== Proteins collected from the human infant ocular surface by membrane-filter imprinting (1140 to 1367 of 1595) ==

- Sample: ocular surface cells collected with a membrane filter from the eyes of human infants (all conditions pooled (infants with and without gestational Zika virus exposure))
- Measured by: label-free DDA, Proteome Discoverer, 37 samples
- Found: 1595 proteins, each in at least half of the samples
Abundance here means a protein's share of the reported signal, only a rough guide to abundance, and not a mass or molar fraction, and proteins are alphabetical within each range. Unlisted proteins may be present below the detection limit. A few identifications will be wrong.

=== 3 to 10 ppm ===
- ACO2 (Aconitate hydratase, mitochondrial)
- ADI1 (Acireductone dioxygenase)
- ADPRS (ADP-ribosylhydrolase ARH3)
- ADRM1 (Proteasomal ubiquitin receptor ADRM1)
- ALDH2 (Aldehyde dehydrogenase, mitochondrial)
- ALOX5 (Polyunsaturated fatty acid 5-lipoxygenase)
- ANP32E (Acidic leucine-rich nuclear phosphoprotein 32 family member E)
- APOL1 (Apolipoprotein L1)
- ATP5IF1 (ATPase inhibitor, mitochondrial)
- ATP5MK (ATP synthase F(0) complex subunit k, mitochondrial)
- ATP6V1D (V-type proton ATPase subunit D)
- ATP6V1H (V-type proton ATPase subunit H)
- BAG5 (BAG family molecular chaperone regulator 5)
- BBOX1 (Gamma-butyrobetaine dioxygenase)
- CACYBP (Calcyclin-binding protein)
- CBFB (Core-binding factor subunit beta)
- CCAR2 (Cell cycle and apoptosis regulator protein 2)
- CCL28 (C-C motif chemokine 28)
- CD2AP (CD2-associated protein)
- CGN (Cingulin)
- CHI3L1 (Chitinase-3-like protein 1)
- CHKB (Choline/ethanolamine kinase)
- CHMP5 (Charged multivesicular body protein 5)
- CHP1 (Calcineurin B homologous protein 1)
- CIRBP (Cold-inducible RNA-binding protein)
- CTNND1 (Catenin delta-1)
- CTSH (Pro-cathepsin H)
- CTSZ (Cathepsin Z)
- CYB5R2 (NADH-cytochrome b5 reductase 2)
- CYB5R3 (NADH-cytochrome b5 reductase 3)
- DCTN1 (Dynactin subunit 1)
- DPP4 (Dipeptidyl peptidase 4)
- EIF3J (Eukaryotic translation initiation factor 3 subunit J)
- EIF4E (Eukaryotic translation initiation factor 4E)
- EML4 (Echinoderm microtubule-associated protein-like 4)
- EPS15 (Epidermal growth factor receptor substrate 15)
- FAM114A1 (Protein NOXP20)
- FAM3D (Protein FAM3D)
- FARSA (Phenylalanine--tRNA ligase alpha subunit)
- FKBP4 (Peptidyl-prolyl cis-trans isomerase FKBP4)
- FUT6 (4-galactosyl-N-acetylglucosaminide 3-alpha-L-fucosyltransferase FUT6)
- GALNT6 (Polypeptide N-acetylgalactosaminyltransferase 6)
- GGH (Gamma-glutamyl hydrolase)
- GLRX3 (Glutaredoxin-3)
- GMPPA (Mannose-1-phosphate guanylyltransferase regulatory subunit alpha)
- GNA11 (Guanine nucleotide-binding protein subunit alpha-11)
- GNG5 (Guanine nucleotide-binding protein G(I)/G(S)/G(O) subunit gamma-5)
- GSTZ1 (Maleylacetoacetate isomerase)
- H1-3 (Histone H1.3)
- H1-4 (Histone H1.4)
- HADHB (Trifunctional enzyme subunit beta, mitochondrial)
- HDDC2 (5'-deoxynucleotidase HDDC2)
- HDHD2 (Haloacid dehalogenase-like hydrolase domain-containing protein 2)
- HDLBP (Vigilin)
- HLA-DQA1 (HLA class II histocompatibility antigen, DQ alpha 1 chain)
- HNRNPF (Heterogeneous nuclear ribonucleoprotein F)
- HP1BP3 (Heterochromatin protein 1-binding protein 3)
- IFI16 (Gamma-interferon-inducible protein 16)
- IFIT5 (Interferon-induced protein with tetratricopeptide repeats 5)
- IGHV1OR15-1 (Protein IGHV1OR15-1)
- IGKV1-13 (Immunoglobulin kappa variable 1-13)
- IGKV6D-21 (Immunoglobulin kappa variable 6D-21)
- ITIH3 (Inter-alpha-trypsin inhibitor heavy chain H3)
- JPT2 (Jupiter microtubule associated homolog 2)
- KRT12 (Keratin, type I cytoskeletal 12)
- KRT3 (Keratin, type II cytoskeletal 3)
- KTN1 (Kinectin)
- LGALS9 (Galectin-9)
- LIN7C (Protein lin-7 homolog C)
- LPA (Apolipoprotein(a))
- LYPD3 (Ly6/PLAUR domain-containing protein 3)
- LZIC (Protein LZIC)
- MAP2K3 (Dual specificity mitogen-activated protein kinase kinase 3)
- MGLL (Monoglyceride lipase)
- MMP8 (Neutrophil collagenase)
- MUC7 (Mucin-7)
- MYO5B (Unconventional myosin-Vb)
- NAP1L1 (Nucleosome assembly protein 1-like 1)
- NDUFS1 (NADH-ubiquinone oxidoreductase 75 kDa subunit, mitochondrial)
- NOL3 (Nucleolar protein 3)
- NT5C3A (Cytosolic 5'-nucleotidase 3A)
- PBDC1 (Protein PBDC1)
- PEF1 (Peflin)
- PFDN1 (Prefoldin subunit 1)
- PFDN2 (Prefoldin subunit 2)
- PKP1 (Plakophilin-1)
- PNPO (Pyridoxine-5'-phosphate oxidase)
- PRKAG1 (5'-AMP-activated protein kinase subunit gamma-1)
- PSMD1 (26S proteasome non-ATPase regulatory subunit 1)
- PSMF1 (Proteasome inhibitor PI31 subunit)
- PTGES (Prostaglandin E synthase)
- PTPN6 (Tyrosine-protein phosphatase non-receptor type 6)
- RAB8B (Ras-related protein Rab-8B)
- RPE (Ribulose-phosphate 3-epimerase)
- RPL28 (Large ribosomal subunit protein eL28)
- RPL32 (Large ribosomal subunit protein eL32)
- RPL35 (Large ribosomal subunit protein uL29)
- RPL38 (Large ribosomal subunit protein eL38)
- RPS15 (Small ribosomal subunit protein uS19)
- RPS26 (Small ribosomal subunit protein eS26)
- RTN4 (Reticulon-4)
- SAR1A (Small COPII coat GTPase SAR1A)
- SCRN2 (Secernin-2)
- SDF4 (45 kDa calcium-binding protein)
- SF3B3 (Splicing factor 3B subunit 3)
- SHBG (Sex hormone-binding globulin)
- SHTN1 (Shootin-1)
- SNRPB (Small nuclear ribonucleoprotein-associated proteins B and B')
- SNRPD3 (Small nuclear ribonucleoprotein Sm D3)
- SNX12 (Sorting nexin-12)
- SPR (Sepiapterin reductase)
- SSB (Lupus La protein)
- SSR1 (Translocon-associated protein subunit alpha)
- TAPBP (Tapasin)
- TBC1D15 (TBC1 domain family member 15)
- TFG (Protein TFG)
- TMED7 (Transmembrane emp24 domain-containing protein 7)
- TMPRSS11B (Transmembrane protease serine 11B)
- TNPO1 (Transportin-1)
- TPM1 (Isoform of P09493, Tropomyosin 1 (Alpha), isoform CRA_m)
- TPMT (Thiopurine S-methyltransferase)
- TRADD (Tumor necrosis factor receptor type 1-associated DEATH domain protein)
- TSG101 (Tumor susceptibility gene 101 protein)
- TUBB2B (Tubulin beta-2B chain)
- UAP1 (UDP-N-acetylhexosamine pyrophosphorylase)
- UFC1 (Ubiquitin-fold modifier-conjugating enzyme 1)
- UNC45A (Protein unc-45 homolog A)
- UQCRC2 (Cytochrome b-c1 complex subunit 2, mitochondrial)
- USP47 (Ubiquitin carboxyl-terminal hydrolase 47)
- VAPA (Vesicle-associated membrane protein-associated protein A)
- VAT1 (Synaptic vesicle membrane protein VAT-1 homolog)
- VBP1 (Prefoldin subunit 3)
- WBP2 (WW domain-binding protein 2)
- WFDC2 (WAP four-disulfide core domain protein 2)
- YBX3 (Y-box-binding protein 3)

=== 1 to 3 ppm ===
- A0A0G2JRQ6 (Ig-like domain-containing protein)
- ACY1 (Aminoacylase-1)
- ADSL (Adenylosuccinate lyase)
- AIP (AH receptor-interacting protein)
- ANKFY1 (Rabankyrin-5)
- AP1M2 (AP-1 complex subunit mu-2)
- ARL1 (ADP-ribosylation factor-like protein 1)
- ASMTL (Probable bifunctional dTTP/UTP pyrophosphatase/methyltransferase protein)
- ATG7 (Ubiquitin-like modifier-activating enzyme ATG7)
- ATP5PF (ATP synthase peripheral stalk subunit F6, mitochondrial)
- ATRN (Attractin)
- C1QA (Complement C1q subcomponent subunit A)
- C2 (Complement C2)
- CC2D1A (Coiled-coil and C2 domain-containing protein 1A)
- CDC42BPB (Serine/threonine-protein kinase MRCK beta)
- CEACAM8 (Cell adhesion molecule CEACAM8)
- CFHR2 (Complement factor H-related protein 2)
- CLINT1 (Clathrin interactor 1)
- CLIP1 (CAP-Gly domain-containing linker protein 1)
- CMPK2 (UMP-CMP kinase 2, mitochondrial)
- CNP (2',3'-cyclic-nucleotide 3'-phosphodiesterase)
- COPS4 (COP9 signalosome complex subunit 4)
- COPZ1 (Coatomer subunit zeta-1)
- CPN2 (Carboxypeptidase N subunit 2)
- CSE1L (Exportin-2)
- CTSA (Lysosomal protective protein)
- CUL3 (Cullin-3)
- DDX1 (ATP-dependent RNA helicase DDX1)
- DDX17 (Probable ATP-dependent RNA helicase DDX17)
- DHX9 (ATP-dependent RNA helicase A)
- DPYD (Dihydropyrimidine dehydrogenase [NADP(+)])
- DYNC1I2 (Cytoplasmic dynein 1 intermediate chain 2)
- DYNLT1 (Dynein light chain Tctex-type 1)
- EIF2S2 (Eukaryotic translation initiation factor 2 subunit 2)
- EIF3G (Eukaryotic translation initiation factor 3 subunit G)
- EIF4A2 (Eukaryotic initiation factor 4A-II)
- EPHX1 (Epoxide hydrolase 1)
- GCN1 (Stalled ribosome sensor GCN1)
- GNE (Bifunctional UDP-N-acetylglucosamine 2-epimerase/N-acetylmannosamine kinase)
- HABP2 (Factor VII-activating protease)
- HMGN1 (Non-histone chromosomal protein HMG-14)
- HSPA13 (Heat shock 70 kDa protein 13)
- ICAM1 (Intercellular adhesion molecule 1)
- IGLC7 (Immunoglobulin lambda constant 7)
- IPO4 (Importin-4)
- IRGQ (Immunity-related GTPase family Q protein)
- LYN (Tyrosine-protein kinase Lyn)
- MAP4 (Microtubule-associated protein 4)
- MARS1 (Methionine--tRNA ligase, cytoplasmic)
- MYO1C (Unconventional myosin-Ic)
- NAGLU (Alpha-N-acetylglucosaminidase)
- NDUFS3 (NADH dehydrogenase [ubiquinone] iron-sulfur protein 3, mitochondrial)
- NT5C (5'(3')-deoxyribonucleotidase, cytosolic type)
- NUDT21 (Cleavage and polyadenylation specificity factor subunit 5)
- OAS3 (2'-5'-oligoadenylate synthase 3)
- OSBP (Oxysterol-binding protein 1)
- PI3 (Elafin)
- PPM1A (Protein phosphatase 1A)
- PRKAR1A (cAMP-dependent protein kinase type I-alpha regulatory subunit)
- PRRC1 (Protein PRRC1)
- PRXL2A (Peroxiredoxin-like 2A)
- PSMB7 (Proteasome subunit beta type-7)
- PYM1 (Partner of Y14 and mago)
- RAB1B (Ras-related protein Rab-1B)
- RBP1 (Retinol-binding protein 1)
- RIGI (Antiviral innate immune response receptor RIG-I)
- RO60 (RNA-binding protein RO60)
- RPL13 (Large ribosomal subunit protein eL13)
- RPL31 (Large ribosomal subunit protein eL31)
- RPS27 (Small ribosomal subunit protein eS27)
- RTCA (RNA 3'-terminal phosphate cyclase)
- RTN3 (Reticulon-3)
- SERPINA1 (Isoform of P01009, Alpha-1-antitrypsin)
- SGTA (Small glutamine-rich tetratricopeptide repeat-containing protein alpha)
- SMARCA4 (SWI/SNF-related matrix-associated actin-dependent regulator of chromatin subfamily A member 4)
- SNRPF (Small nuclear ribonucleoprotein F)
- SNX1 (Sorting nexin-1)
- SPTBN1 (Spectrin beta chain, non-erythrocytic 1)
- SRP9 (Signal recognition particle 9 kDa protein)
- STK24 (Serine/threonine-protein kinase 24)
- STMN1 (Stathmin)
- TJP3 (Tight junction protein ZO-3)
- TNFAIP2 (Tumor necrosis factor alpha-induced protein 2)
- TPK1 (Thiamine pyrophosphokinase 1)
- UBA3 (NEDD8-activating enzyme E1 catalytic subunit)
- UBA5 (Ubiquitin-like modifier-activating enzyme 5)
- UBE2V2 (Ubiquitin-conjugating enzyme E2 variant 2)
- UBXN1 (UBX domain-containing protein 1)
- UMPS (Uridine 5'-monophosphate synthase)
- UQCRC1 (Cytochrome b-c1 complex subunit 1, mitochondrial)
- VAMP3 (Vesicle-associated membrane protein 3)
- VPS13C (Intermembrane lipid transfer protein VPS13C)
- WASF2 (Actin-binding protein WASF2)